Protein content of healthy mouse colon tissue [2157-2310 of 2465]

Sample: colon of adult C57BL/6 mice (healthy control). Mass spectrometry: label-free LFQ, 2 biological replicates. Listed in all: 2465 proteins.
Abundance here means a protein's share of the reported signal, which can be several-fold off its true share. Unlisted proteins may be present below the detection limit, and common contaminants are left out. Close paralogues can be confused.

{"Gene": "Srsf10", "Description": "Serine/arginine-rich splicing factor 10", "Amount (ppm)": 10, "Found in": "1/2"}
{"Gene": "Nae1", "Description": "NEDD8-activating enzyme E1 regulatory subunit", "Amount (ppm)": 10, "Found in": "2/2"}
{"Gene": "Coq6", "Description": "Ubiquinone biosynthesis monooxygenase COQ6, mitochondrial", "Amount (ppm)": 10, "Found in": "2/2"}
{"Gene": "Urod", "Description": "Uroporphyrinogen decarboxylase", "Amount (ppm)": 10, "Found in": "2/2"}
{"Gene": "Tnpo3", "Description": "Transportin-3", "Amount (ppm)": 10, "Found in": "2/2"}
{"Gene": "Ifih1", "Description": "Interferon-induced helicase C domain-containing protein 1", "Amount (ppm)": 10, "Found in": "2/2"}
{"Gene": "Entpd1", "Description": "Ectonucleoside triphosphate diphosphohydrolase 1", "Amount (ppm)": 10, "Found in": "1/2"}
{"Gene": "Tbcd", "Description": "Tubulin-specific chaperone D", "Amount (ppm)": 10, "Found in": "2/2"}
{"Gene": "Cnn2", "Description": "Calponin-2", "Amount (ppm)": 10, "Found in": "2/2"}
{"Gene": "Xrn2", "Description": "5'-3' exoribonuclease 2", "Amount (ppm)": 10, "Found in": "2/2"}
{"Gene": "Cd177", "Description": "CD177 antigen", "Amount (ppm)": 10, "Found in": "2/2"}
{"Gene": "Gbp9", "Description": "Guanylate-binding protein 9", "Amount (ppm)": 9.9, "Found in": "2/2"}
{"Gene": "Zmpste24", "Description": "CAAX prenyl protease 1 homolog", "Amount (ppm)": 9.8, "Found in": "1/2"}
{"Gene": "Sod3", "Description": "Extracellular superoxide dismutase [Cu-Zn]", "Amount (ppm)": 9.8, "Found in": "2/2"}
{"Gene": "Ptpn1", "Description": "Tyrosine-protein phosphatase non-receptor type 1", "Amount (ppm)": 9.8, "Found in": "2/2"}
{"Gene": "Sult1c2", "Description": "Sulfotransferase 1C2", "Amount (ppm)": 9.7, "Found in": "1/2"}
{"Gene": "Ap1m1", "Description": "AP-1 complex subunit mu-1", "Amount (ppm)": 9.7, "Found in": "2/2"}
{"Gene": "Eps8l2", "Description": "Epidermal growth factor receptor kinase substrate 8-like protein 2", "Amount (ppm)": 9.7, "Found in": "2/2"}
{"Gene": "Scg2", "Description": "Secretogranin-2", "Amount (ppm)": 9.7, "Found in": "2/2"}
{"Gene": "Gak", "Description": "Cyclin-G-associated kinase", "Amount (ppm)": 9.7, "Found in": "2/2"}
{"Gene": "Ythdf3/Ythdf1", "Description": "YTH domain-containing family protein 3", "Amount (ppm)": 9.6, "Found in": "2/2"}
{"Gene": "Ada", "Description": "Adenosine deaminase", "Amount (ppm)": 9.6, "Found in": "1/2"}
{"Gene": "Nhlrc2", "Description": "NHL repeat-containing protein 2", "Amount (ppm)": 9.5, "Found in": "1/2"}
{"Gene": "Cog4", "Description": "Conserved oligomeric Golgi complex subunit 4", "Amount (ppm)": 9.5, "Found in": "1/2"}
{"Gene": "Nasp", "Description": "Nuclear autoantigenic sperm protein", "Amount (ppm)": 9.5, "Found in": "1/2"}
{"Gene": "Rad21", "Description": "Double-strand-break repair protein rad21 homolog", "Amount (ppm)": 9.5, "Found in": "1/2"}
{"Gene": "Wdr5", "Description": "WD repeat-containing protein 5", "Amount (ppm)": 9.5, "Found in": "2/2"}
{"Gene": "Aarsd1", "Description": "Alanyl-tRNA editing protein Aarsd1", "Amount (ppm)": 9.5, "Found in": "2/2"}
{"Gene": "Ddx18", "Description": "ATP-dependent RNA helicase DDX18", "Amount (ppm)": 9.4, "Found in": "2/2"}
{"Gene": "Gpr107", "Description": "Protein GPR107", "Amount (ppm)": 9.4, "Found in": "2/2"}
{"Gene": "Gcnt3", "Description": "Beta-1,3-galactosyl-O-glycosyl-glycoprotein beta-1,6-N-acetylglucosaminyltransferase 3", "Amount (ppm)": 9.3, "Found in": "1/2"}
{"Gene": "Tor1b", "Description": "Torsin-1B", "Amount (ppm)": 9.3, "Found in": "2/2"}
{"Gene": "Pitpnb", "Description": "Phosphatidylinositol transfer protein beta isoform", "Amount (ppm)": 9.3, "Found in": "1/2"}
{"Gene": "Ufl1", "Description": "E3 UFM1-protein ligase 1", "Amount (ppm)": 9.3, "Found in": "2/2"}
{"Gene": "Itln1", "Description": "Intelectin-1a", "Amount (ppm)": 9.2, "Found in": "1/2"}
{"Gene": "Mfap5", "Description": "Microfibrillar-associated protein 5", "Amount (ppm)": 9.1, "Found in": "2/2"}
{"Gene": "Polr2b", "Description": "DNA-directed RNA polymerase II subunit RPB2", "Amount (ppm)": 9.1, "Found in": "2/2"}
{"Gene": "Taf15", "Description": "TAF15 RNA polymerase II, TATA box binding protein (TBP)-associated factor", "Amount (ppm)": 9.1, "Found in": "1/2"}
{"Gene": "Mrpl47", "Description": "Large ribosomal subunit protein uL29m", "Amount (ppm)": 9.1, "Found in": "1/2"}
{"Gene": "Usp4", "Description": "Ubiquitin carboxyl-terminal hydrolase 4", "Amount (ppm)": 9.1, "Found in": "2/2"}
{"Gene": "Gsk3b", "Description": "Glycogen synthase kinase-3 beta", "Amount (ppm)": 9, "Found in": "1/2"}
{"Gene": "Ybx3", "Description": "Y-box-binding protein 3", "Amount (ppm)": 9, "Found in": "1/2"}
{"Gene": "Mxra7", "Description": "Matrix-remodeling-associated protein 7", "Amount (ppm)": 8.9, "Found in": "1/2"}
{"Gene": "Trp53i11", "Description": "Tumor protein p53-inducible protein 11", "Amount (ppm)": 8.9, "Found in": "1/2"}
{"Gene": "Ddx42", "Description": "ATP-dependent RNA helicase DDX42", "Amount (ppm)": 8.9, "Found in": "2/2"}
{"Gene": "Rfk", "Description": "Riboflavin kinase", "Amount (ppm)": 8.8, "Found in": "1/2"}
{"Gene": "Gfm1", "Description": "Elongation factor G, mitochondrial", "Amount (ppm)": 8.8, "Found in": "2/2"}
{"Gene": "Tmbim6", "Description": "Bax inhibitor 1", "Amount (ppm)": 8.8, "Found in": "1/2"}
{"Gene": "Gtf2i", "Description": "General transcription factor II-I", "Amount (ppm)": 8.8, "Found in": "2/2"}
{"Gene": "Cdkn1b", "Description": "Cyclin-dependent kinase inhibitor 1B", "Amount (ppm)": 8.8, "Found in": "2/2"}
{"Gene": "Diaph1", "Description": "Protein diaphanous homolog 1", "Amount (ppm)": 8.8, "Found in": "2/2"}
{"Gene": "Atad1", "Description": "Outer mitochondrial transmembrane helix translocase", "Amount (ppm)": 8.7, "Found in": "1/2"}
{"Gene": "Eif2b5", "Description": "Translation initiation factor eIF2B subunit epsilon", "Amount (ppm)": 8.7, "Found in": "2/2"}
{"Gene": "Mcm7", "Description": "DNA replication licensing factor MCM7", "Amount (ppm)": 8.6, "Found in": "1/2"}
{"Gene": "Bag6", "Description": "Large proline-rich protein BAG6", "Amount (ppm)": 8.6, "Found in": "2/2"}
{"Gene": "Smarce1", "Description": "SWI/SNF-related matrix-associated actin-dependent regulator of chromatin subfamily E member 1", "Amount (ppm)": 8.6, "Found in": "2/2"}
{"Gene": "Ppp1r2", "Description": "Protein phosphatase inhibitor 2", "Amount (ppm)": 8.6, "Found in": "2/2"}
{"Gene": "Soat1", "Description": "Sterol O-acyltransferase 1", "Amount (ppm)": 8.6, "Found in": "1/2"}
{"Gene": "Iigp1", "Description": "Interferon-inducible GTPase 1", "Amount (ppm)": 8.6, "Found in": "1/2"}
{"Gene": "Tigar", "Description": "Fructose-2,6-bisphosphatase TIGAR", "Amount (ppm)": 8.5, "Found in": "2/2"}
{"Gene": "Cds2", "Description": "Phosphatidate cytidylyltransferase 2", "Amount (ppm)": 8.5, "Found in": "1/2"}
{"Gene": "Mrps7", "Description": "Small ribosomal subunit protein uS7m", "Amount (ppm)": 8.4, "Found in": "2/2"}
{"Gene": "Ier3ip1", "Description": "Immediate early response 3-interacting protein 1", "Amount (ppm)": 8.4, "Found in": "1/2"}
{"Gene": "Lancl2", "Description": "LanC-like protein 2", "Amount (ppm)": 8.4, "Found in": "1/2"}
{"Gene": "Dnajc5", "Description": "DnaJ homolog subfamily C member 5", "Amount (ppm)": 8.4, "Found in": "1/2"}
{"Gene": "Hccs", "Description": "Holocytochrome c-type synthase", "Amount (ppm)": 8.3, "Found in": "2/2"}
{"Gene": "Myo5b", "Description": "Unconventional myosin-Vb", "Amount (ppm)": 8.3, "Found in": "2/2"}
{"Gene": "Ubap2l", "Description": "Ubiquitin-associated protein 2-like", "Amount (ppm)": 8.3, "Found in": "1/2"}
{"Gene": "Ighv5-16", "Description": "Immunoglobulin heavy variable 5-16", "Amount (ppm)": 8.3, "Found in": "2/2"}
{"Gene": "Zfpl1", "Description": "Zinc finger protein-like 1", "Amount (ppm)": 8.2, "Found in": "1/2"}
{"Gene": "Ostf1", "Description": "Osteoclast-stimulating factor 1", "Amount (ppm)": 8.2, "Found in": "1/2"}
{"Gene": "Bccip", "Description": "BRCA2 and CDKN1A-interacting protein", "Amount (ppm)": 8.2, "Found in": "2/2"}
{"Gene": "Galnt10", "Description": "Polypeptide N-acetylgalactosaminyltransferase 10", "Amount (ppm)": 8.2, "Found in": "1/2"}
{"Gene": "Emc1", "Description": "ER membrane protein complex subunit 1", "Amount (ppm)": 8.2, "Found in": "1/2"}
{"Gene": "Gstk1", "Description": "Glutathione S-transferase kappa 1", "Amount (ppm)": 8.1, "Found in": "1/2"}
{"Gene": "Gphn", "Description": "Gephyrin", "Amount (ppm)": 8.1, "Found in": "2/2"}
{"Gene": "Ptrhd1", "Description": "Putative peptidyl-tRNA hydrolase PTRHD1", "Amount (ppm)": 8.1, "Found in": "2/2"}
{"Gene": "Hsdl2", "Description": "Hydroxysteroid dehydrogenase-like protein 2", "Amount (ppm)": 8, "Found in": "2/2"}
{"Gene": "Ufsp2", "Description": "Ufm1-specific protease 2", "Amount (ppm)": 8, "Found in": "2/2"}
{"Gene": "Mbnl1", "Description": "Muscleblind-like protein 1", "Amount (ppm)": 8, "Found in": "1/2"}
{"Gene": "Naa10", "Description": "N-alpha-acetyltransferase 10", "Amount (ppm)": 8, "Found in": "2/2"}
{"Gene": "Micu1", "Description": "Calcium uptake protein 1, mitochondrial", "Amount (ppm)": 7.9, "Found in": "1/2"}
{"Gene": "Triobp", "Description": "TRIO and F-actin-binding protein", "Amount (ppm)": 7.9, "Found in": "2/2"}
{"Gene": "Umps", "Description": "Uridine 5'-monophosphate synthase", "Amount (ppm)": 7.9, "Found in": "1/2"}
{"Gene": "HC", "Description": "MAb 31C6 heavy chain", "Amount (ppm)": 7.9, "Found in": "1/2"}
{"Gene": "Aldh1l2", "Description": "Mitochondrial 10-formyltetrahydrofolate dehydrogenase", "Amount (ppm)": 7.9, "Found in": "1/2"}
{"Gene": "Atp8b1", "Description": "Phospholipid-transporting ATPase IC", "Amount (ppm)": 7.8, "Found in": "2/2"}
{"Gene": "Selenom", "Description": "Selenoprotein M", "Amount (ppm)": 7.8, "Found in": "1/2"}
{"Gene": "Golga3", "Description": "Golgin subfamily A member 3", "Amount (ppm)": 7.8, "Found in": "2/2"}
{"Gene": "Rragc/Rragd", "Description": "Ras-related GTP-binding protein C", "Amount (ppm)": 7.8, "Found in": "1/2"}
{"Gene": "Brox", "Description": "BRO1 domain-containing protein BROX", "Amount (ppm)": 7.7, "Found in": "1/2"}
{"Gene": "Dpm3", "Description": "Dolichol-phosphate mannosyltransferase subunit 3", "Amount (ppm)": 7.7, "Found in": "1/2"}
{"Gene": "Mcm5", "Description": "DNA replication licensing factor MCM5", "Amount (ppm)": 7.7, "Found in": "1/2"}
{"Gene": "Tgtp1/Tgtp2", "Description": "T-cell-specific guanine nucleotide triphosphate-binding protein 1", "Amount (ppm)": 7.7, "Found in": "2/2"}
{"Gene": "Irag1", "Description": "Inositol 1,4,5-triphosphate receptor associated 1", "Amount (ppm)": 7.7, "Found in": "2/2"}
{"Gene": "Bcl2l13", "Description": "Bcl-2-like protein 13", "Amount (ppm)": 7.6, "Found in": "1/2"}
{"Gene": "Xpo7", "Description": "Exportin-7", "Amount (ppm)": 7.6, "Found in": "1/2"}
{"Gene": "Igkv5-39", "Description": "Immunoglobulin kappa variable 5-39", "Amount (ppm)": 7.6, "Found in": "2/2"}
{"Gene": "Rsl1d1", "Description": "Ribosomal L1 domain-containing protein 1", "Amount (ppm)": 7.6, "Found in": "2/2"}
{"Gene": "Bcap29", "Description": "B-cell receptor-associated protein 29", "Amount (ppm)": 7.5, "Found in": "1/2"}
{"Gene": "Dnajc7", "Description": "DnaJ homolog subfamily C member 7", "Amount (ppm)": 7.5, "Found in": "1/2"}
{"Gene": "Lgmn", "Description": "Legumain", "Amount (ppm)": 7.5, "Found in": "1/2"}
{"Gene": "Fcgr2/Fcgr3", "Description": "Low affinity immunoglobulin gamma Fc region receptor II", "Amount (ppm)": 7.5, "Found in": "1/2"}
{"Gene": "Adprh", "Description": "ADP-ribosylhydrolase ARH1", "Amount (ppm)": 7.4, "Found in": "1/2"}
{"Gene": "Czib", "Description": "CXXC motif containing zinc binding protein", "Amount (ppm)": 7.4, "Found in": "1/2"}
{"Gene": "Nceh1", "Description": "Neutral cholesterol ester hydrolase 1", "Amount (ppm)": 7.4, "Found in": "1/2"}
{"Gene": "Abhd16a", "Description": "Phosphatidylserine lipase ABHD16A", "Amount (ppm)": 7.3, "Found in": "1/2"}
{"Gene": "Ptcd3", "Description": "Small ribosomal subunit protein mS39", "Amount (ppm)": 7.2, "Found in": "2/2"}
{"Gene": "Gcdh", "Description": "Glutaryl-CoA dehydrogenase, mitochondrial", "Amount (ppm)": 7.2, "Found in": "1/2"}
{"Gene": "Ttll12", "Description": "Tubulin--tyrosine ligase-like protein 12", "Amount (ppm)": 7.2, "Found in": "1/2"}
{"Gene": "Dglucy", "Description": "D-glutamate cyclase, mitochondrial", "Amount (ppm)": 7.2, "Found in": "2/2"}
{"Gene": "Clpx", "Description": "ATP-dependent clpX-like chaperone, mitochondrial", "Amount (ppm)": 7.1, "Found in": "2/2"}
{"Gene": "Oasl1", "Description": "2'-5'-oligoadenylate synthase-like protein 1", "Amount (ppm)": 7.1, "Found in": "1/2"}
{"Gene": "Tap1", "Description": "Antigen peptide transporter 1", "Amount (ppm)": 7.1, "Found in": "1/2"}
{"Gene": "Cul1", "Description": "Cullin-1", "Amount (ppm)": 7.1, "Found in": "1/2"}
{"Gene": "Dhfr", "Description": "Dihydrofolate reductase", "Amount (ppm)": 7, "Found in": "1/2"}
{"Gene": "Chmp6", "Description": "Charged multivesicular body protein 6", "Amount (ppm)": 7, "Found in": "2/2"}
{"Gene": "Clip1", "Description": "CAP-Gly domain-containing linker protein 1", "Amount (ppm)": 7, "Found in": "2/2"}
{"Gene": "Nucb2", "Description": "Nucleobindin-2", "Amount (ppm)": 6.9, "Found in": "1/2"}
{"Gene": "Fermt1", "Description": "Fermitin family homolog 1", "Amount (ppm)": 6.9, "Found in": "1/2"}
{"Gene": "Smad4", "Description": "Mothers against decapentaplegic homolog 4", "Amount (ppm)": 6.9, "Found in": "2/2"}
{"Gene": "Dtd1", "Description": "D-aminoacyl-tRNA deacylase 1", "Amount (ppm)": 6.8, "Found in": "2/2"}
{"Gene": "Sh3glb2", "Description": "Endophilin-B2", "Amount (ppm)": 6.8, "Found in": "1/2"}
{"Gene": "Cog6", "Description": "Conserved oligomeric Golgi complex subunit 6", "Amount (ppm)": 6.8, "Found in": "1/2"}
{"Gene": "Ik", "Description": "Protein Red", "Amount (ppm)": 6.7, "Found in": "1/2"}
{"Gene": "Tmem205", "Description": "Transmembrane protein 205", "Amount (ppm)": 6.7, "Found in": "1/2"}
{"Gene": "Fam20b", "Description": "Glycosaminoglycan xylosylkinase", "Amount (ppm)": 6.7, "Found in": "1/2"}
{"Gene": "Polr2h", "Description": "DNA-directed RNA polymerases I, II, and III subunit RPABC3", "Amount (ppm)": 6.7, "Found in": "1/2"}
{"Gene": "Deptor", "Description": "DEP domain-containing mTOR-interacting protein", "Amount (ppm)": 6.7, "Found in": "1/2"}
{"Gene": "Paip1", "Description": "Polyadenylate-binding protein-interacting protein 1", "Amount (ppm)": 6.7, "Found in": "1/2"}
{"Gene": "Golim4", "Description": "Golgi integral membrane protein 4", "Amount (ppm)": 6.6, "Found in": "1/2"}
{"Gene": "Nup205", "Description": "Nucleoporin 205", "Amount (ppm)": 6.6, "Found in": "2/2"}
{"Gene": "Bcas2", "Description": "Pre-mRNA-splicing factor SPF27", "Amount (ppm)": 6.6, "Found in": "1/2"}
{"Gene": "Irgm2", "Description": "Immunity-related GTPase family M protein 2", "Amount (ppm)": 6.5, "Found in": "2/2"}
{"Gene": "Pnpt1", "Description": "Polyribonucleotide nucleotidyltransferase 1, mitochondrial", "Amount (ppm)": 6.5, "Found in": "1/2"}
{"Gene": "Atxn2l", "Description": "Ataxin-2-like protein", "Amount (ppm)": 6.5, "Found in": "1/2"}
{"Gene": "Plcg2", "Description": "1-phosphatidylinositol 4,5-bisphosphate phosphodiesterase gamma-2", "Amount (ppm)": 6.4, "Found in": "1/2"}
{"Gene": "Cryzl2", "Description": "Quinone oxidoreductase-like protein 2", "Amount (ppm)": 6.4, "Found in": "2/2"}
{"Gene": "Kgd4", "Description": "Alpha-ketoglutarate dehydrogenase component 4", "Amount (ppm)": 6.4, "Found in": "1/2"}
{"Gene": "Cul2", "Description": "Cullin-2", "Amount (ppm)": 6.4, "Found in": "1/2"}
{"Gene": "Ighm", "Description": "Immunoglobulin heavy constant mu", "Amount (ppm)": 6.4, "Found in": "1/2"}
{"Gene": "Tbc1d15", "Description": "TBC1 domain family member 15", "Amount (ppm)": 6.4, "Found in": "1/2"}
{"Gene": "Mrps21", "Description": "Small ribosomal subunit protein bS21m", "Amount (ppm)": 6.4, "Found in": "1/2"}
{"Gene": "Pdcd5", "Description": "Programmed cell death protein 5", "Amount (ppm)": 6.3, "Found in": "1/2"}
{"Gene": "Ufd1", "Description": "Ubiquitin recognition factor in ER-associated degradation protein 1", "Amount (ppm)": 6.3, "Found in": "1/2"}
{"Gene": "Gm1123", "Description": "CAR-like soluble protein", "Amount (ppm)": 6.2, "Found in": "1/2"}
{"Gene": "Memo1", "Description": "Protein MEMO1", "Amount (ppm)": 6.2, "Found in": "1/2"}
{"Gene": "Wdr82", "Description": "WD repeat-containing protein 82", "Amount (ppm)": 6.2, "Found in": "2/2"}
{"Gene": "Syk", "Description": "Tyrosine-protein kinase SYK", "Amount (ppm)": 6.2, "Found in": "1/2"}
{"Gene": "Chtop", "Description": "Chromatin target of PRMT1 protein", "Amount (ppm)": 6.1, "Found in": "1/2"}
{"Gene": "Ccdc6", "Description": "Coiled-coil domain-containing protein 6", "Amount (ppm)": 6.1, "Found in": "1/2"}
{"Gene": "Nup155", "Description": "Nuclear pore complex protein Nup155", "Amount (ppm)": 6.1, "Found in": "1/2"}
{"Gene": "Thumpd1", "Description": "THUMP domain-containing protein 1", "Amount (ppm)": 6.1, "Found in": "1/2"}
{"Gene": "Ap1s1", "Description": "AP-1 complex subunit sigma-1A", "Amount (ppm)": 6.1, "Found in": "1/2"}